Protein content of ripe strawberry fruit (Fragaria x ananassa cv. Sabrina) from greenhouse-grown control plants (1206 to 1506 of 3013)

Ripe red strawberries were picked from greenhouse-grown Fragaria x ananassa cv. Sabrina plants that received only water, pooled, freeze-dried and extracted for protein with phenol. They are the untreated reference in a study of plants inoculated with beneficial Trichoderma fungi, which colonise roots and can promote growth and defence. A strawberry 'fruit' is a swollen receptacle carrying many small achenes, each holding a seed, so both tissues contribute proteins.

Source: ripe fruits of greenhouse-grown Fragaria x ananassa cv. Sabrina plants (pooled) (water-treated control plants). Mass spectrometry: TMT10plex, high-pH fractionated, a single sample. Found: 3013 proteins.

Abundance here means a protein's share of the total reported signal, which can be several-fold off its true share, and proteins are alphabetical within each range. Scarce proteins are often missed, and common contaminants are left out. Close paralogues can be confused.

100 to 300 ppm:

| id | protein | matched species |
| --- | --- | --- |
| 1000968930 | prohibitin-1, mitochondrial | Ricinus communis |
| 1002233469 | small ubiquitin-related modifier 1-like | Oryza sativa |
| 1009112794 | glycerol kinase | Ziziphus jujuba |
| 1009123736 | caffeic acid 3-O-methyltransferase | Ziziphus jujuba |
| 1009130118 | elongation factor 2 isoform X1 | Ziziphus jujuba |
| 1009178556 | tubulin beta chain-like | Ziziphus jujuba |
| 1021582743 | 26S proteasome non-ATPase regulatory subunit 11 homolog | Arachis ipaensis |
| 1026770568 | hypothetical protein AXG93_3233s1070 | Marchantia polymorpha |
| 1102687266 | enolase | Camellia sinensis |
| 1102690865 | hypothetical protein TanjilG_18667 | Lupinus angustifolius |
| 1102696210 | hypothetical protein TanjilG_01475 | Lupinus angustifolius |
| 1102697202 | hypothetical protein TanjilG_09202 | Lupinus angustifolius |
| 1102703110 | hypothetical protein TanjilG_06739 | Lupinus angustifolius |
| 1102707542 | hypothetical protein TanjilG_05221 | Lupinus angustifolius |
| 1102709751 | hypothetical protein TanjilG_03284 | Lupinus angustifolius |
| 1102723437 | hypothetical protein TanjilG_14605 | Lupinus angustifolius |
| 1109224022 | 60S ribosomal protein L24-like | Ipomoea nil |
| 1109255227 | luminal-binding protein | Ipomoea nil |
| 1109288140 | peroxisomal (S)-2-hydroxy-acid oxidase-like | Ipomoea nil |
| 1111039156 | FAM10 family protein At4g22670-like isoform X1 | Nicotiana attenuata |
| 1111055203 | pre-mRNA-processing-splicing factor 8A-like | Nicotiana attenuata |
| 1111064246 | UDP-glucose 6-dehydrogenase 3-like | Nicotiana attenuata |
| 1111094260 | ferritin-2, chloroplastic | Nicotiana attenuata |
| 1111136789 | elongation factor 2 | Nicotiana attenuata |
| 1130836885 | SUI1 domain-containing protein | Cephalotus follicularis |
| 1137175199 | hypothetical protein CCACVL1_28692 | Corchorus capsularis |
| 1137179056 | hypothetical protein CCACVL1_26962 | Corchorus capsularis |
| 1137182670 | Glutathione peroxidase | Corchorus olitorius |
| 1137194392 | hypothetical protein CCACVL1_20900 | Corchorus capsularis |
| 1137201623 | hypothetical protein CCACVL1_17896 | Corchorus capsularis |
| 1137215785 | hypothetical protein COLO4_22682 | Corchorus olitorius |
| 1137216483 | Armadillo | Corchorus capsularis |
| 1137231581 | hypothetical protein CCACVL1_05861 | Corchorus capsularis |
| 1139762561 | hypothetical protein PRUPE_7G204100 | Prunus persica |
| 1139769369 | hypothetical protein PRUPE_6G304600 | Prunus persica |
| 1139791261 | hypothetical protein PRUPE_2G255200 | Prunus persica |
| 1139797104 | hypothetical protein PRUPE_1G210900 | Prunus persica |
| 1139801119 | hypothetical protein PRUPE_1G444000 | Prunus persica |
| 1139801382 | hypothetical protein PRUPE_1G458000 | Prunus persica |
| 1141987957 | uncharacterized protein A4U43_C05F20150 | Asparagus officinalis |
| 1149806384 | L-ascorbate peroxidase 2, cytosolic | Aegilops tauschii |
| 1150094642 | UDP-arabinopyranose mutase 3-like | Cajanus cajan |
| 1150131077 | glycine-rich RNA-binding, abscisic acid-inducible protein-like | Cajanus cajan |
| 1150704732 | nucleoside diphosphate kinase 1-like | Asparagus officinalis |
| 1150732773 | T-complex protein 1 subunit theta | Asparagus officinalis |
| 1162555807 | betaine aldehyde dehydrogenase 1, chloroplastic-like | Prunus persica |
| 1162558226 | basic transcription factor 3 isoform X1 | Prunus persica |
| 1162564883 | probable mannitol dehydrogenase isoform X1 | Prunus persica |
| 1162577924 | transcription factor VIP1 | Prunus persica |
| 1191710095 | ATPase 11, plasma membrane-type isoform X1 | Arachis ipaensis |
| 1201304121 | Ubiquitin-activating enzyme repeat | Macleaya cordata |
| 1201309184 | Pyruvate kinase | Macleaya cordata |
| 1201311960 | Cleavage/polyadenylation specificity factor | Macleaya cordata |
| 1201312349 | dTDP-4-dehydrorhamnose reductase | Macleaya cordata |
| 1208541132 | hypothetical protein CDL15_Pgr019263 | Punica granatum |
| 1216277403 | mitochondrial Rho GTPase 1-like | Manihot esculenta |
| 1216278163 | importin subunit alpha-4-like | Manihot esculenta |
| 1216286711 | 2-isopropylmalate synthase 2, chloroplastic-like isoform X1 | Manihot esculenta |
| 1216314385 | glucose-induced degradation protein 8 homolog isoform X1 | Manihot esculenta |
| 1219072131 | uncharacterized protein LOC110726833 | Chenopodium quinoa |
| 1219077373 | fructose-bisphosphate aldolase 3, chloroplastic | Chenopodium quinoa |
| 1220032907 | 3-ketoacyl-CoA thiolase 2, peroxisomal | Prunus avium |
| 1220033042 | 6-phosphogluconate dehydrogenase, decarboxylating 3 | Prunus avium |
| 1220034164 | cathepsin B-like protease 3 | Prunus avium |
| 1220039452 | nascent polypeptide-associated complex subunit alpha-like protein 2 | Prunus avium |
| 1220039708 | phosphoinositide phospholipase C 2-like isoform X2 | Prunus avium |
| 1220072808 | fatty acid hydroperoxide lyase, chloroplastic | Prunus avium |
| 1220078522 | DNA-directed RNA polymerase II subunit RPB2 | Prunus avium |
| 1220078641 | non-classical arabinogalactan protein 31-like | Prunus avium |
| 1220095801 | plasma membrane ATPase 4 | Prunus avium |
| 1226063359 | plasma membrane intrinsic protein subtype 2 aquaporin | Fragaria x |
| 1226776777 | delta-aminolevulinic acid dehydratase, chloroplastic | Spinacia oleracea |
| 1226777675 | glutathione reductase, chloroplastic isoform X1 | Spinacia oleracea |
| 1226788075 | endoglucanase 8-like | Spinacia oleracea |
| 1227892320 | pyrophosphate--fructose 6-phosphate 1-phosphotransferase subunit alpha isoform X1 | Carica papaya |
| 1227899472 | glycolipid transfer protein 1 | Carica papaya |
| 1228906241 | alanine--glyoxylate aminotransferase 2 homolog 1, mitochondrial-like | Helianthus annuus |
| 1229777328 | dynamin-2A-like isoform X1 | Momordica charantia |
| 1229785150 | luminal-binding protein 5 | Momordica charantia |
| 1229794701 | reactive Intermediate Deaminase A, chloroplastic | Momordica charantia |
| 1269880746 | probable ATP synthase 24 kDa subunit, mitochondrial isoform X1 | Durio zibethinus |
| 1269932461 | ATPase 10, plasma membrane-type-like isoform X1 | Durio zibethinus |
| 1269938098 | arginase 1, mitochondrial | Durio zibethinus |
| 1269958913 | 26S proteasome regulatory subunit RPN13-like isoform X1 | Durio zibethinus |
| 1269983623 | malignant T-cell-amplified sequence 1 homolog isoform X1 | Durio zibethinus |
| 1269986725 | NADPH-dependent aldehyde reductase 1, chloroplastic | Durio zibethinus |
| 1270982728 | NADH dehydrogenase [ubiquinone] iron-sulfur protein 8, mitochondrial | Capsicum baccatum |
| 1271047699 | Translationally-controlled tumor protein -like protein | Capsicum annuum |
| 1273164061 | hypothetical protein AQUCO_01600195v1 | Aquilegia coerulea |
| 1273170199 | hypothetical protein AQUCO_01000052v1 | Aquilegia coerulea |
| 1276236366 | putative NAD+-dependent epimerase | Handroanthus impetiginosus |
| 1276239485 | WD40 repeat stress protein/actin interacting protein | Handroanthus impetiginosus |
| 1276255878 | Malate dehydrogenase (oxaloacetate-decarboxylating) (NADP(+)) | Handroanthus impetiginosus |
| 1279058131 | probable mediator of RNA polymerase II transcription subunit 37c | Olea europaea |
| 1279763051 | dnaJ protein homolog | Cucurbita moschata |
| 1279769558 | alcohol dehydrogenase 1 | Cucurbita moschata |
| 1281033413 | ras-related protein RABA1c-like | Cucurbita maxima |
| 128791 | NADH-ubiquinone oxidoreductase chain 5 |  |
| 1293580209 | 2,3-bisphosphoglycerate-independent phosphoglycerate mutase | Apostasia shenzhenica |
| 1293590106 | putative mediator of RNA polymerase II transcription subunit 36b | Apostasia shenzhenica |
| 1305224653 | hypothetical protein CRG98_039125 | Punica granatum |
| 1315701125 | Isoaspartyl peptidase/L-asparaginase | Dendrobium catenatum |
| 1315934609 | hypothetical protein CUMW_281290 | Citrus unshiu |
| 1315948473 | hypothetical protein CUMW_192790 | Citrus unshiu |
| 1315957215 | hypothetical protein CUMW_128580 | Citrus unshiu |
| 1315967166 | hypothetical protein CUMW_056020 | Citrus unshiu |
| 1315968501 | hypothetical protein CUMW_047640 | Citrus unshiu |
| 1322398936 | hypothetical protein LSAT_4X4520 | Lactuca sativa |
| 1333471180 | hypothetical protein PHYPA_016374 | Physcomitrella patens |
| 1334309067 | hypothetical protein POPTR_008G117300 | Populus trichocarpa |
| 1338408238 | Ubiquitin-fold modifier-conjugating enzyme | Parasponia andersonii |
| 1338408256 | ATPase, F1 complex, gamma subunit | Parasponia andersonii |
| 1338413987 | Notch | Trema orientale |
| 1338440529 | Phospholipase D | Parasponia andersonii |
| 1338463846 | Ubiquitin-activating enzyme E | Trema orientale |
| 1340514386 | 26S proteasome non-ATPase regulatory subunit 14 homolog | Lactuca sativa |
| 1343967877 | coatomer subunit delta-like | Quercus suber |
| 1343981415 | ERBB-3 BINDING PROTEIN 1 | Quercus suber |
| 1344002204 | transcription factor RF2a | Quercus suber |
| 1344012395 | vesicle transport v-SNARE 13-like | Quercus suber |
| 1344053581 | 26S proteasome regulatory subunit 6A-B-like | Quercus suber |
| 1344068655 | probable nucleoredoxin 1 | Quercus suber |
| 1344100903 | hypothetical protein GOBAR_DD27693 | Gossypium barbadense |
| 1344128683 | hypothetical protein GOBAR_DD01924 | Gossypium barbadense |
| 1350216770 | macrophage migration inhibitory factor homolog isoform X1 | Morus notabilis |
| 1350312312 | 60S ribosomal protein L10a | Citrus clementina |
| 1353881762 | GTP-binding protein SAR1A | Prunus yedoensis |
| 1353883724 | GST_C domain-containing protein/GST_N domain-containing protein/GST_C_2 domain-containing protein/GST_N_3 domain-containing protein | Prunus yedoensis |
| 1353889034 | 60S ribosomal protein L26-1 | Prunus yedoensis |
| 1353897165 | quinone oxidoreductase-like protein 2 homolog | Prunus yedoensis |
| 1358141358 | putative EF-hand domain pair protein | Rosa chinensis |
| 1358141451 | putative beta-glucosidase | Rosa chinensis |
| 1358142397 | hypothetical protein RchiOBHm_Chr7g0188961 | Rosa chinensis |
| 1358142532 | putative argininosuccinate synthase | Rosa chinensis |
| 1358143781 | putative acyl-CoA oxidase | Rosa chinensis |
| 1358144835 | putative EH domain, parvalbumin | Rosa chinensis |
| 1358145162 | putative GMP synthase (glutamine-hydrolyzing) | Rosa chinensis |
| 1358146099 | putative translation elongation factor EF1B, gamma chain, S-crystallin | Rosa chinensis |
| 1358146746 | putative clathrin adaptor, mu subunit | Rosa chinensis |
| 1358148138 | putative senescence/spartin-associated | Rosa chinensis |
| 1358148449 | putative arylformamidase | Rosa chinensis |
| 1358149484 | putative glutamine--tRNA ligase | Rosa chinensis |
| 1358149593 | putative transcription factor bZIP family | Rosa chinensis |
| 1358149670 | putative peptide-methionine (R)-S-oxide reductase | Rosa chinensis |
| 1358151150 | hypothetical protein RchiOBHm_Chr6g0285711 | Rosa chinensis |
| 1358151927 | putative exocyst complex component EXOC6/Sec15, mammalian uncoordinated 13, domain 2 | Rosa chinensis |
| 1358152195 | putative TRAPP II complex, Trs120 protein | Rosa chinensis |
| 1358152210 | putative 43kDa postsynaptic protein | Rosa chinensis |
| 1358152211 | putative MEMO1 family protein | Rosa chinensis |
| 1358152978 | hypothetical protein RchiOBHm_Chr6g0305521 | Rosa chinensis |
| 1358153651 | putative syntaxin-5, Sly1p-binding domain-containing protein | Rosa chinensis |
| 1358153918 | putative S-adenosyl-L-methionine-dependent methyltransferase | Rosa chinensis |
| 1358154785 | putative transcription factor WD40-like family | Rosa chinensis |
| 1358155765 | putative CTP synthase (glutamine hydrolyzing) | Rosa chinensis |
| 1358156597 | malate dehydrogenase | Rosa chinensis |
| 1358156802 | hypothetical protein RchiOBHm_Chr5g0033741 | Rosa chinensis |
| 1358165905 | putative UV excision repair protein Rad23 | Rosa chinensis |
| 1358167262 | putative peptidylprolyl isomerase | Rosa chinensis |
| 1358167369 | putative H(+)-transporting two-sector ATPase | Rosa chinensis |
| 1358167530 | putative transport protein particle (TRAPP) component | Rosa chinensis |
| 1358167732 | putative linoleate 9S-lipoxygenase | Rosa chinensis |
| 1358168466 | putative pyridoxal 5'-phosphate synthase (glutamine hydrolyzing) | Rosa chinensis |
| 1358168554 | putative mitochondrial brown fat uncoupling protein | Rosa chinensis |
| 1358169099 | putative adenosine kinase | Rosa chinensis |
| 1358169237 | putative RNA helicase | Rosa chinensis |
| 1358172148 | putative 3-hydroxyisobutyryl-CoA hydrolase | Rosa chinensis |
| 1358172616 | putative eukaryotic translation initiation factor 3 subunit K | Rosa chinensis |
| 1358172649 | putative oligomeric Golgi complex, subunit 3, cullin repeat-like-containing | Rosa chinensis |
| 1358172842 | putative procollagen-proline dioxygenase | Rosa chinensis |
| 1358173021 | putative soluble epoxide hydrolase | Rosa chinensis |
| 1358173504 | putative EF-hand domain pair protein | Rosa chinensis |
| 1358175115 | putative succinate-semialdehyde dehydrogenase (acetylating) | Rosa chinensis |
| 1358175633 | putative tripeptidyl-peptidase II | Rosa chinensis |
| 1358178959 | putative proline--tRNA ligase | Rosa chinensis |
| 1358179595 | putative small monomeric GTPase | Rosa chinensis |
| 1358180065 | putative translation elongation factor EF1B/ribosomal protein S6 | Rosa chinensis |
| 1358183035 | putative vesicle-associated membrane-protein-associated protein | Rosa chinensis |
| 1358183723 | L-3-cyanoalanine synthase 1 | Rosa chinensis |
| 1358183791 | putative nepenthesin | Rosa chinensis |
| 1358185509 | putative phosphotransferase (phosphomutase) | Rosa chinensis |
| 1358186208 | putative small GTPase superfamily, ARF/SAR type, P-loop containing nucleoside triphosphate hydrolase | Rosa chinensis |
| 1365931646 | alpha-galactosidase 3 isoform X1 | Rosa chinensis |
| 1365932039 | GTP-binding protein YPTM2-like | Rosa chinensis |
| 1365940956 | ATP phosphoribosyltransferase 1, chloroplastic-like | Rosa chinensis |
| 1365942117 | probable NADH dehydrogenase [ubiquinone] 1 alpha subcomplex subunit 12 | Rosa chinensis |
| 1365946333 | translation initiation factor eIF-2B subunit beta | Rosa chinensis |
| 1365951832 | chorismate synthase, chloroplastic isoform X1 | Rosa chinensis |
| 1365955280 | uncharacterized protein LOC112183447 isoform X1 | Rosa chinensis |
| 1365961592 | long chain acyl-CoA synthetase 8-like | Rosa chinensis |
| 1365961620 | SNW/SKI-interacting protein-like | Rosa chinensis |
| 1365962318 | probable caffeoyl-CoA O-methyltransferase At4g26220 isoform X1 | Rosa chinensis |
| 1365962474 | protein transport protein SEC13 homolog B-like | Rosa chinensis |
| 1365963461 | uncharacterized protein LOC112186811 isoform X1 | Rosa chinensis |
| 1365963465 | beta-amyrin synthase-like | Rosa chinensis |
| 1365963956 | bifunctional 3-dehydroquinate dehydratase/shikimate dehydrogenase, chloroplastic-like isoform X1 | Rosa chinensis |
| 1365964353 | elongation factor Tu, chloroplastic-like | Rosa chinensis |
| 1365964824 | nudix hydrolase 19, chloroplastic | Rosa chinensis |
| 1365964909 | protein SRG1-like isoform X1 | Rosa chinensis |
| 1365965539 | uncharacterized protein LOC112187539 isoform X1 | Rosa chinensis |
| 1365966436 | la-related protein 1C-like isoform X1 | Rosa chinensis |
| 1365966971 | vacuolar protein sorting-associated protein 35A-like | Rosa chinensis |
| 1365967454 | 26S proteasome non-ATPase regulatory subunit 9 | Rosa chinensis |
| 1365967717 | ubiquitin carboxyl-terminal hydrolase 6-like isoform X1 | Rosa chinensis |
| 1365968472 | 14-3-3-like protein GF14 kappa | Rosa chinensis |
| 1365968640 | thioredoxin domain-containing protein PLP3A-like | Rosa chinensis |
| 1365968922 | T-complex protein 1 subunit zeta 1 | Rosa chinensis |
| 1365972636 | COP9 signalosome complex subunit 5-like | Rosa chinensis |
| 1365972804 | uncharacterized protein LOC112190331 | Rosa chinensis |
| 1365976351 | probable calcium-binding protein CML49 | Rosa chinensis |
| 1365976829 | syntaxin-121-like | Rosa chinensis |
| 1365978222 | threonine dehydratase biosynthetic, chloroplastic-like | Rosa chinensis |
| 1365978691 | pto-interacting protein 1-like | Rosa chinensis |
| 1365986190 | erlin-1-like | Rosa chinensis |
| 1365986757 | probable prefoldin subunit 3 | Rosa chinensis |
| 1365988765 | alpha-glucan water dikinase 1, chloroplastic isoform X1 | Rosa chinensis |
| 1365989454 | ATP-dependent Clp protease proteolytic subunit 2, mitochondrial | Rosa chinensis |
| 1365990696 | RNA-binding KH domain-containing protein PEPPER | Rosa chinensis |
| 1365991580 | uncharacterized protein LOC112197744 | Rosa chinensis |
| 1365993319 | pyruvate dehydrogenase (acetyl-transferring) kinase, mitochondrial | Rosa chinensis |
| 1365994596 | ureidoglycolate hydrolase isoform X1 | Rosa chinensis |
| 1366004230 | protein LSM12 homolog A-like | Rosa chinensis |
| 1366007135 | gamma-soluble NSF attachment protein | Rosa chinensis |
| 1366007366 | eukaryotic translation initiation factor 3 subunit D-like | Rosa chinensis |
| 1366008632 | heterogeneous nuclear ribonucleoprotein 1 | Rosa chinensis |
| 1366008889 | probable ADP-ribosylation factor GTPase-activating protein AGD5 | Rosa chinensis |
| 1366010969 | trifunctional UDP-glucose 4,6-dehydratase/UDP-4-keto-6-deoxy-D-glucose 3,5-epimerase/UDP-4-keto-L-rhamnose-reductase RHM1 | Rosa chinensis |
| 1366011247 | uncharacterized protein LOC112166080 | Rosa chinensis |
| 1366013569 | oil body-associated protein 2A | Rosa chinensis |
| 1366014712 | oxysterol-binding protein-related protein 3C-like isoform X1 | Rosa chinensis |
| 1366017080 | uncharacterized protein LOC112168294 isoform X1 | Rosa chinensis |
| 1366018880 | sucrose synthase 2 | Rosa chinensis |
| 1366019400 | non-functional NADPH-dependent codeinone reductase 2-like | Rosa chinensis |
| 1366019798 | ER membrane protein complex subunit 1 | Rosa chinensis |
| 1366020915 | galacturonosyltransferase 8 | Rosa chinensis |
| 1366021406 | rho GDP-dissociation inhibitor 1-like isoform X1 | Rosa chinensis |
| 1366021999 | ribonuclease 2-like | Rosa chinensis |
| 1366023064 | uncharacterized protein LOC112170876 | Rosa chinensis |
| 1366026425 | protein DMR6-LIKE OXYGENASE 2-like | Rosa chinensis |
| 1366026887 | 3-ketoacyl-CoA thiolase 2, peroxisomal-like | Rosa chinensis |
| 1366027795 | bifunctional protein FolD 2-like | Rosa chinensis |
| 1366027997 | T-complex protein 1 subunit beta | Rosa chinensis |
| 1366029731 | endo-1,3 | Rosa chinensis |
| 1366034139 | 11-beta-hydroxysteroid dehydrogenase-like 5 isoform X1 | Rosa chinensis |
| 1366035247 | AP-4 complex subunit epsilon | Rosa chinensis |
| 1366036967 | 12-oxophytodienoate reductase 2-like | Rosa chinensis |
| 1366037101 | TPR repeat-containing thioredoxin TDX | Rosa chinensis |
| 1366038261 | ATP-dependent Clp protease proteolytic subunit 5, chloroplastic | Rosa chinensis |
| 1366038800 | protein argonaute 1-like | Rosa chinensis |
| 1366041689 | bifunctional dTDP-4-dehydrorhamnose 3,5-epimerase/dTDP-4-dehydrorhamnose reductase | Rosa chinensis |
| 1366046680 | ABC transporter F family member 3 | Rosa chinensis |
| 1366052780 | protein TPLATE | Rosa chinensis |
| 1371492882 | Methyltransferase | Actinidia chinensis |
| 1373930209 | small nuclear ribonucleoprotein Sm D2-like | Physcomitrella patens |
| 1375826606 | xylose isomerase isoform X1 | Populus trichocarpa |
| 1375871287 | probable methyltransferase PMT26 | Populus trichocarpa |
| 1375872845 | acetolactate synthase small subunit 2, chloroplastic | Populus trichocarpa |
| 1387804779 | peroxiredoxin Q protein | Artemisia annua |
| 1387804926 | Pyruvate kinase | Artemisia annua |
| 1387834821 | importin-5 | Artemisia annua |
| 1389749792 | translation initiation factor eIF-2B subunit gamma | Cynara cardunculus |
| 1389750148 | probable mitochondrial saccharopine dehydrogenase-like oxidoreductase At5g39410 | Cynara cardunculus |
| 1394875013 | Superoxide dismutase | Zea mays |
| 1439766574 | aldehyde dehydrogenase | Crocus sativus |
| 1445373178 | Glyceraldehyde-3-phosphate dehydrogenase A, chloroplastic, partial | Mucuna pruriens |
| 1445377349 | grpE, partial | Mucuna pruriens |
| 1484699383 | heat shock cognate 71 kDa protein-like | Papaver somniferum |
| 1484707024 | serine--tRNA ligase-like | Papaver somniferum |
| 1484805701 | aconitate hydratase 1 | Papaver somniferum |
| 1492249080 | signal recognition particle receptor subunit alpha | Panicum miliaceum |
| 1527495343 | elongation factor Tu, mitochondrial-like | Coffea arabica |
| 1527525642 | tubulin alpha chain isoform X1 | Coffea arabica |
| 1531802245 | protein transport protein SEC13 homolog B-like | Coffea eugenioides |
| 225431755 | glyoxysomal fatty acid beta-oxidation multifunctional protein MFP-a | Vitis vinifera |
| 225440480 | aldo-keto reductase family 4 member C9-like | Vitis vinifera |
| 225452120 | 60S ribosomal protein L26-1 | Vitis vinifera |
| 226503501 | Actin-7 | Zea mays |
| 242083964 | serine hydroxymethyltransferase 4 | Sorghum bicolor |
| 2500116 | Glutathione reductase, cytosolic |  |
| 357492153 | calcium-binding protein CML24 | Medicago truncatula |
| 565455200 | endoglucanase 19 isoform X1 | Capsella rubella |
| 571449333 | probable protein phosphatase 2C 59 | Glycine max |
| 571499283 | elongation factor Tu, mitochondrial | Glycine max |
| 596197990 | major allergen Pru ar 1 | Prunus persica |
| 6225532 | Isopentenyl-diphosphate Delta-isomerase II |  |
| 672160595 | dnaJ homolog subfamily C GRV2 | Phoenix dactylifera |
| 672195838 | fumarylacetoacetase isoform X3 | Phoenix dactylifera |
| 703075468 | glycylpeptide N-tetradecanoyltransferase 1 | Morus notabilis |
| 727518427 | glutamine synthetase cytosolic isozyme 1-1-like isoform X1 | Camelina sativa |
| 727518744 | 14-3-3-like protein GF14 psi isoform X2 | Camelina sativa |
| 729309718 | 60S ribosomal protein L9-1-like | Tarenaya hassleriana |
| 729401053 | eukaryotic translation initiation factor 5A-1/2-like | Tarenaya hassleriana |
| 731403625 | ubiquitin receptor RAD23b | Vitis vinifera |
| 743773890 | 14-3-3-like protein | Elaeis guineensis |
| 747051480 | aldehyde dehydrogenase family 2 member B4, mitochondrial | Sesamum indicum |
| 747061517 | peptidyl-prolyl cis-trans isomerase CYP19-3 | Sesamum indicum |
| 747089004 | importin subunit alpha-1 | Sesamum indicum |
| 802778954 | pyrophosphate--fructose 6-phosphate 1-phosphotransferase subunit beta | Jatropha curcas |
| 947086967 | hypothetical protein GLYMA_10G258500 | Glycine max |
| 947125304 | hypothetical protein GLYMA_02G277300 | Glycine max |
| 950952363 | NADH dehydrogenase [ubiquinone] iron-sulfur protein 1, mitochondrial | Vigna radiata |
| 971516292 | 40S ribosomal protein S14 | Klebsormidium nitens |